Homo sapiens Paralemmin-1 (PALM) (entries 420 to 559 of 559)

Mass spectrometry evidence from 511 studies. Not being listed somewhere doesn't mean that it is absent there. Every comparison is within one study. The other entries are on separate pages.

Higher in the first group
  human SH-SY5Y neuroblastoma cells | differentiated vs undifferentiated, wild type | 2.4-fold (n=3)
  human SK-ES-1 Ewing sarcoma cells with doxycycline-inducible EWSR1-FLI1 shRNA | doxycycline-induced EWSR1-FLI1 knockdown vs untreated | 2.1-fold (n=3)
  human pluripotent stem cells differentiating into cerebral organoids | 4 days vs 0 min of differentiation | 2.1-fold (n=4)
  human pluripotent stem cells differentiating into cerebral organoids | 8 days vs 0 min of differentiation | 2.9-fold (n=4)
  human SU-DHL-6 diffuse large B cell lymphoma cells | EZH2 inhibitor vs DMSO | 1.7-fold (n=4)
  human TC-32 Ewing sarcoma cells with doxycycline-inducible EWSR1-FLI1 shRNA | doxycycline-induced EWSR1-FLI1 knockdown vs untreated | 2-fold (n=3)
  intact dorsal forebrain-enriched telencephalic organoids grown from human H9 embryonic stem cells | day 90 vs day 60 | 1.5-fold (n=3)
  human U251 glioblastoma cells under continuous temozolomide treatment | temozolomide for 3 days vs untreated | 2.6-fold (n=5)
  human U251 glioblastoma cells under continuous temozolomide treatment | temozolomide for 6 days vs untreated | 3-fold (n=5)
  human U251 glioblastoma cells under continuous temozolomide treatment | temozolomide for 10 days vs untreated | 2.1-fold (n=5)
  human U251 glioblastoma cells under continuous temozolomide treatment | temozolomide for 13 days vs untreated | 1.8-fold (n=5)
  human umbilical vein endothelial cells (HUVEC) cultured under flow or static conditions | laminar shear stress vs static | 3-fold (n=4)
  human umbilical vein endothelial cells (HUVEC) cultured under flow or static conditions | laminar vs oscillatory shear stress | 3.7-fold (n=4)
  human WaGa Merkel cell carcinoma cells | TA shRNA knockdown vs no knockdown, both with doxycycline for 9 days | 1.7-fold (n=3)
  human WaGa Merkel cell carcinoma cells | TA shRNA knockdown vs wild type (10 days) | 1.8-fold (n=3)

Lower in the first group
  adrenal gland tissue from children | adrenocortical tumour vs normal adrenal tissue | 3.2-fold (n=32)
  human bone marrow-derived mesenchymal stromal cells expanded in culture | adipogenic differentiation (14 days) vs undifferentiated | 3.6-fold (n=5)
  surgically resected breast tissue from patients with triple-negative breast cancer | triple-negative breast tumor vs matched adjacent non-tumor tissue | 3.8-fold (n=9)
  cerebral organoids (35-40 days in vitro) differentiated from human induced pluripotent stem cells | schizophrenia patient-derived vs healthy control-derived | 1.4-fold (n=8)
  extracellular vesicles isolated from the interstitium of human colon tissue | colon tumour vs non-tumour mucosa | 3.2-fold (n=10)
  adipocytes differentiated in culture from stromal vascular fraction cells of human subcutaneous adipose tissue | rosiglitazone vs solvent control | 1.6-fold (n=7)
  human HCT116 colorectal cancer cells | BRG1 knockout after 8 months vs early time point | 2-fold (n=2)
  human Flp-In T-REx HEK293 cells inducibly expressing V5-FLAG-tagged GCase or empty vector | E326K GCase overexpression vs empty vector | 1.7-fold (n=2)
  human Flp-In T-REx HEK293 cells inducibly expressing V5-FLAG-tagged GCase or empty vector | L444P GCase overexpression vs empty vector | 1.7-fold (n=2)
  human HEK293T cells | MG132 vs DMSO in complete medium | 1.6-fold (n=4)
  human HEK293T cells | MG132 vs DMSO in cysteine-free medium | 2.2-fold (n=4)
  CD34-positive hematopoietic stem cells from mobilized peripheral blood of healthy donors, expanded in vitro | 14 days on 3D PDMS scaffolds vs day 0 | 1.6-fold (n=4)
  human HMC3 microglia cells | PLD3 knockout vs wild type | 1.5-fold (n=3)
  human Huh7 hepatoma cells | MERS-CoV infection (24 h) vs mock | 1.3-fold (n=3)
  human Huh7 cells | 10 µM DUBTAC A1 (48 h) vs DMSO | 1.7-fold (n=3)
  human IMR90 lung fibroblasts | replicative senescence vs proliferative cells | 1.6-fold (n=4)
  day-12 induced neurons derived from human H9 embryonic stem cells | FAM134A/B/C, TEX264 and CCPG1 quintuple knockout vs wild type | 1.4-fold (n=3)
  day-12 induced neurons derived from human H9 embryonic stem cells | ATG12 knockout vs wild type | 1.6-fold (n=3)
  small extracellular vesicles from the supernatant of human iPSC-derived astrocytes | JC polyomavirus infection (day 21) vs mock infection | 2.1-fold (n=4)
  small extracellular vesicles from the supernatant of human iPSC-derived astrocytes | JC polyomavirus infection (day 28) vs mock infection | 2.3-fold (n=4)
  small extracellular vesicles from the supernatant of human iPSC-derived astrocytes | TNFα and IL-1β stimulation (14 days) vs unstimulated | 2.4-fold (n=5)
  human iPSC-derived (KOLF2.1J) neurons differentiated for 21 days | HSV-1 (MOI 0.1, 5 days) vs mock infection | 1.9-fold (n=3)
  human iPSC-derived (KOLF2.1J) neurons differentiated for 21 days | HSV-1 (MOI 1, 5 days) vs mock infection | 1.9-fold (n=3)
  human K029A melanoma cells | pitavastatin (24 h) vs DMSO, in BRAF-inhibitor resistant cells | 1.4-fold (n=3)
  human K029A melanoma cells | chronic BRAF-inhibitor resistant vs parental, both DMSO-treated | 2.3-fold (n=3)
  human K029A melanoma cells | pitavastatin plus GGPP vs pitavastatin alone, in BRAF-inhibitor resistant cells | 1.6-fold (n=3)
  human K562 chronic myeloid leukemia cells and their imatinib-resistant derivative ImR | imatinib-resistant ImR vs parental K562, both drug-free | 1.9-fold (n=4)
  kidney organoids differentiated from human induced pluripotent stem cells | day 34 vs day 22 of differentiation | 1.5-fold (n=3)
  fresh-frozen tumour tissue from patients with liver or bile duct cancers | hepatocellular carcinoma vs intrahepatic cholangiocarcinoma on normal liver | 5.8-fold (n=6)
  human LM3 hepatocellular carcinoma cells | MALAT1 knockdown vs negative control | quantified only in control (n=3)
  lung tissue of non-small cell lung cancer patients | lung tumor vs normal tumor-adjacent tissue | 2.7-fold (n=25)
  membrane proteins from human lung adenocarcinoma cell lines | CL1-5 cell line vs CL1-0 cell line | quantified only in CL1-0 (n=3)
  human MCF7 breast cancer cells | STARD7 shRNA knockdown vs control shRNA | 1.8-fold (n=3)
  human MDA-MB-231 breast cancer cells vs human MCF-10A breast epithelial cells | MDA-MB-231 triple-negative breast cancer cells vs non-tumorigenic MCF-10A cells | 1.9-fold (n=9)
  Mel-167 circulating melanoma tumor cell line with doxycycline-inducible CTTN shRNA | doxycycline-induced CTTN knockdown vs uninduced | 2-fold (n=3)
  primary human myotubes differentiated in culture from skeletal muscle myoblasts in serum-free medium | IGF1 supplementation vs none, day 3 of differentiation | 2.1-fold (n=4)
  primary human myotubes differentiated in culture from skeletal muscle myoblasts in serum-free medium | IGF1 supplementation vs none, day 9 of differentiation | 1.9-fold (n=4)
  pancreatic cells differentiated in vitro from human embryonic stem cell line HUES8 | day 59 duct-like organoids vs day 13 pancreatic progenitors | 2-fold (n=3)
  human RPE1 cells arrested in G1 with palbociclib | enlarged cells vs contact-inhibited cells, both in palbociclib for 6 days | 1.5-fold (n=3)
  in vitro differentiated human SGBS adipocytes | rosiglitazone vs DMSO (8 days) | 1.7-fold (n=3)
  in vitro differentiated human SGBS adipocytes | 10 µM TBBPA vs DMSO (8 days) | 1.7-fold (n=4)
  human SH-SY5Y neuroblastoma cells | FT671 vs DMSO, undifferentiated | 2.8-fold (n=3)
  full-thickness skin biopsies from leg wounds of healthy older adults | 2 days after wounding vs 1 day after wounding | 1.5-fold (n=14)
  full-thickness skin biopsies from leg wounds of healthy older adults | 7 days after wounding vs 1 day after wounding | 2.5-fold (n=14)
  human SK-N-BE2 neuroblastoma cells expressing Cas9 | MPP8 knockout vs non-targeting control | 1.5-fold (n=3)
  human SW620 colorectal adenocarcinoma cells vs human SW480 colorectal adenocarcinoma cells | SW620 vs SW480 cells | 1.5-fold (n=3)

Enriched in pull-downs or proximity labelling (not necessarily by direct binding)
  Sec61b pull-downs from human HEK293 cells | wild-type Sec61b pull-down vs control pull-down | quantified only in Sec61b WT (n=2)
  streptavidin pull-downs from human Flp-In T-REx HEK293 cells expressing BirA* fusion proteins, treated with tetracycline and biotin | EPHB6-BirA*-FLAG pull-down vs YFP-BirA*-FLAG control | 11-fold (n=3)
  NeutrAvidin pull-downs of clicked lipid-probe-labelled proteins from human HEK293T cells | YnPal probe vs palmitic acid control | quantified only in YnPal wild type (n=2)
  click chemistry streptavidin pull-downs (hydroxylamine eluted) from human HEK293T cells | alk-16 labelling vs DMSO, both hydroxylamine eluted | quantified only in alk-16 (n=3)
  streptavidin pull-downs from human HEK293 T-REx cells expressing BirA*-FLAG fusions, induced with tetracycline and treated with biotin | EPHA2-BirA*-FLAG BioID vs YFP-BirA*-FLAG control | 12-fold (n=3)

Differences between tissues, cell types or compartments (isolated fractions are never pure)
  Homo sapiens | primary adipocytes vs stromal vascular fraction | 3.7-fold higher (n=7)
  extracellular vesicles isolated by density gradient from postmortem brain tissue of individuals with Alzheimer's disease | density fraction 7 (mitochondria-enriched EVs) vs fraction 4 (endo-lysosomal-enriched EVs) | 2.1-fold lower (n=8)
  extracellular vesicles isolated by density gradient from postmortem brain tissue of individuals with Alzheimer's disease | density fraction 8 vs fraction 1 | 2.9-fold lower (n=5)
  cortical brain tissue of healthy adult humans | isolated cerebral vessels vs bulk cortical tissue | 2.4-fold lower (n=4)
  laser-capture microdissected formalin-fixed lung tissue from humans | epithelium overlying fibroblastic foci vs IPF alveoli | 4.6-fold lower (n=11)
  laser-microdissected epithelial cells from human fallopian tube lesions and high-grade serous carcinoma | FOXJ1-positive vs FOXJ1-negative epithelium | 2-fold lower (n=25)
  Homo sapiens | fibroblasts vs iPSCs | 2-fold higher (n=3)
  FFPE IDH-wild-type glioblastoma tissue sections | red HAVOC partition vs bulk section | 1.7-fold lower (n=3)
  FFPE IDH-wild-type glioblastoma tissue sections | yellow vs red HAVOC partition | 1.6-fold higher (n=3)
  Homo sapiens | HLE cells vs PH5CH hepatocytes | 9.6-fold lower (n=3)
  Homo sapiens | HT-29 cells vs iPSCs | 4.2-fold lower (n=3)
  Homo sapiens iPSC-derived cortical neurons | neurites vs somata, wild-type ZNF804A | 1.6-fold higher (n=5)
  Homo sapiens | hSYN1::dTomato+ neurons vs SOX2::EGFP+ progenitors at day 40 | 1.4-fold higher (n=3)
  Homo sapiens | RKO cells vs iPSCs | 5.3-fold lower (n=3)
  Homo sapiens | skull vs pelvis | 2.4-fold higher (n=15)
  Homo sapiens | skull vs vertebra | 2.1-fold higher (n=15)
  Homo sapiens | whole adipose tissue vs stromal vascular fraction | 3.3-fold higher (n=7)
  laser-microdissected formalin-fixed post-mortem human brain tissue | white matter vs cortex in control brain | 1.7-fold lower (n=3)

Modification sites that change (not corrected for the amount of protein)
  K46 acetylation (O75781): human HAP1 cells | HDAC3 knockout with catalytically inactive HDAC3 vs wild type | 1.6-fold lower (n=3)
  S116 phosphorylation (O75781): human liver cancer cells | PIM3 overexpression vs control | 1.7-fold higher (n=3)
  S116 phosphorylation (O75781): human pancreatic ductal adenocarcinoma cells | copanlisib plus subasumstat (24 h) vs vehicle control (24 h) | 1.6-fold lower (n=3)
  S116 phosphorylation (O75781): differentiated human SGBS adipocytes at day 12 | 2 µM rosiglitazone vs solvent control | 2.3-fold lower (n=4)
  S116 phosphorylation (O75781): differentiated human SGBS adipocytes at day 12 vs human SGBS preadipocytes | differentiated adipocytes (solvent) vs preadipocytes | quantified only in solvent (n=4)
  S116 phosphorylation (O75781): human pluripotent stem cells differentiating into cerebral organoids | 4 days vs 0 min of differentiation | 1.8-fold higher (n=4)
  S116 phosphorylation (O75781): human pluripotent stem cells differentiating into cerebral organoids | 8 days vs 0 min of differentiation | 2.7-fold higher (n=4)
  S124 phosphorylation (O75781): human OVCAR5 ovarian cancer cells | cisplatin for 24 h vs untreated, V5 control cells | 2-fold lower (n=4)
  S124 phosphorylation (O75781): human OVCAR5 ovarian cancer cells | cisplatin for 24 h vs untreated, V5-CT45 cells | 2.3-fold lower (n=4)
  S124 phosphorylation (O75781): human pancreatic ductal adenocarcinoma cells | copanlisib plus subasumstat (24 h) vs vehicle control (24 h) | 1.7-fold lower (n=3)
  S124 phosphorylation (O75781): human pluripotent stem cells differentiating into cerebral organoids | 4 days vs 0 min of differentiation | 1.7-fold higher (n=4)
  S124 phosphorylation (O75781): human pluripotent stem cells differentiating into cerebral organoids | 8 days vs 0 min of differentiation | 2.8-fold higher (n=4)
  S152 phosphorylation (O75781): human HCT116 cells | Salmonella infection (30 min) vs uninfected | 2.2-fold higher (n=3)
  S152 phosphorylation (O75781): human HCT116 cells | Salmonella infection for 2 h vs 30 min | 2-fold lower (n=3)
  S152 phosphorylation (O75781): human pluripotent stem cells differentiating into cerebral organoids | 4 days vs 0 min of differentiation | 2.5-fold higher (n=4)
  S152 phosphorylation (O75781): human pluripotent stem cells differentiating into cerebral organoids | 8 days vs 0 min of differentiation | 4.7-fold higher (n=4)
  S162 phosphorylation (O75781): human cardiac myocytes (HCM) in culture | 10% serum (10 min) vs untreated | 5.2-fold lower (n=4)
  S162 phosphorylation (O75781): human HEK293 cells | 14H SGK inhibitor vs DMSO, both with IGF1 | 1.7-fold lower (n=3)
  S162 phosphorylation (O75781): human pluripotent stem cells differentiating into cerebral organoids | 4 days vs 0 min of differentiation | 1.6-fold higher (n=4)
  S162 phosphorylation (O75781): human pluripotent stem cells differentiating into cerebral organoids | 8 days vs 0 min of differentiation | 2.4-fold higher (n=4)
  S171 phosphorylation (O75781): human cardiac myocytes (HCM) in culture | 10% serum (10 min) vs untreated | 1.8-fold lower (n=4)
  S171 phosphorylation (O75781): human ML-1 cells | 10% serum (10 min) vs untreated | 13-fold lower (n=4)
  S189 phosphorylation (O75781): human cardiac myocytes (HCM) in culture | 10% serum (10 min) vs untreated | 8.8-fold lower (n=4)
  T141 phosphorylation (O75781): human cardiac myocytes (HCM) in culture | 10% serum (10 min) vs untreated | 6.3-fold lower (n=4)
  T141 phosphorylation (O75781): human HaCaT cells | 10% serum (10 min) vs untreated | 19-fold lower (n=4)
  T141 phosphorylation (O75781): human HCT116 cells | Salmonella infection (30 min) vs uninfected | 7.6-fold lower (n=3)
  T141 phosphorylation (O75781): human HCT116 cells | Salmonella infection (2 h) vs uninfected | 2.7-fold lower (n=3)
  T141 phosphorylation (O75781): human HCT116 cells | Salmonella infection for 2 h vs 30 min | 2.3-fold higher (n=3)
  T141 phosphorylation (O75781): human HEK293 cells | 14H SGK inhibitor vs DMSO, both with IGF1 | 2.1-fold lower (n=3)
  T141 phosphorylation (O75781): human hepatocellular carcinoma cells, phosphopeptide-enriched | glucagon vs vehicle | 3.1-fold lower (n=4)
  T141 phosphorylation (O75781): human HMEC-1 microvascular endothelial cells | calcium ionophore-derived EVs (30 min) vs PBS | 2.1-fold lower (n=3)
  T141 phosphorylation (O75781): human MIA PaCa-2 cells | 10% serum (10 min) vs untreated | 3.5-fold lower (n=4)
  T141 phosphorylation (O75781): human ML-1 cells | 10% serum (10 min) vs untreated | 2.9-fold lower (n=4)
  T141 phosphorylation (O75781): differentiated human SGBS adipocytes at day 12 | 2 µM rosiglitazone vs solvent control | 3.5-fold lower (n=4)
  T141 phosphorylation (O75781): human pluripotent stem cells differentiating into cerebral organoids | 4 days vs 0 min of differentiation | 1.5-fold higher (n=4)
  T141 phosphorylation (O75781): human pluripotent stem cells differentiating into cerebral organoids | 8 days vs 0 min of differentiation | 2.4-fold higher (n=4)
  T141 phosphorylation (O75781): human SW-480 colorectal adenocarcinoma cells | LB-100 (4 µM, 12 h) vs untreated | 4.4-fold lower (n=4)
  T141 and/or T145 phosphorylation (O75781): human SH-SY5Y neuroblastoma cells, serum-starved for 4 h | insulin (10 nM, 15 min) vs unstimulated | 1.6-fold lower (n=5)
  T141 and/or T145 phosphorylation (O75781): human SH-SY5Y neuroblastoma cells, serum-starved for 4 h | IGF-1 (10 nM, 15 min) vs unstimulated | 1.6-fold lower (n=6)
  T141 and/or T145 phosphorylation (O75781): human SH-SY5Y neuroblastoma cells, serum-starved for 4 h | 1Ins analog (10 nM, 15 min) vs unstimulated | 1.6-fold lower (n=6)
  T145 phosphorylation (O75781): human cardiac myocytes (HCM) in culture | 10% serum (10 min) vs untreated | 6.3-fold lower (n=4)
  T145 phosphorylation (O75781): human HaCaT cells | 10% serum (10 min) vs untreated | 18-fold lower (n=4)
  T145 phosphorylation (O75781): human HCT116 cells | Salmonella infection (30 min) vs uninfected | 7.6-fold lower (n=3)
  T145 phosphorylation (O75781): human HCT116 cells | Salmonella infection (2 h) vs uninfected | 2.7-fold lower (n=3)
  T145 phosphorylation (O75781): human HCT116 cells | Salmonella infection for 2 h vs 30 min | 2.3-fold higher (n=3)
  T145 phosphorylation (O75781): human HEK293 cells | 14H SGK inhibitor vs DMSO, both with IGF1 | 2.1-fold lower (n=3)
  T145 phosphorylation (O75781): human hepatocellular carcinoma cells, phosphopeptide-enriched | glucagon vs vehicle | 2.7-fold lower (n=4)
  T145 phosphorylation (O75781): human MIA PaCa-2 cells | 10% serum (10 min) vs untreated | 3.5-fold lower (n=4)
  T145 phosphorylation (O75781): human ML-1 cells | 10% serum (10 min) vs untreated | 2.9-fold lower (n=4)
  T145 phosphorylation (O75781): human OVCAR5 ovarian cancer cells | cisplatin for 24 h vs untreated, V5 control cells | 4.1-fold higher (n=4)
  T145 phosphorylation (O75781): human OVCAR5 ovarian cancer cells | cisplatin for 24 h vs untreated, V5-CT45 cells | quantified only in CT45 cisplatin 24h (n=4)
  T145 phosphorylation (O75781): differentiated human SGBS adipocytes at day 12 | 2 µM rosiglitazone vs solvent control | 6.5-fold lower (n=4)
  T145 phosphorylation (O75781): human pluripotent stem cells differentiating into cerebral organoids | 4 days vs 0 min of differentiation | 1.8-fold higher (n=4)
  T145 phosphorylation (O75781): human pluripotent stem cells differentiating into cerebral organoids | 8 days vs 0 min of differentiation | 2.3-fold higher (n=4)
  T145 phosphorylation (O75781): human SW-480 colorectal adenocarcinoma cells | LB-100 (4 µM, 12 h) vs untreated | 2.1-fold lower (n=4)
  T154 phosphorylation (O75781): human PANC-1 pancreatic carcinoma cells | vvDD-IL2 vaccinia virus infection vs mock | 1.7-fold lower (n=4)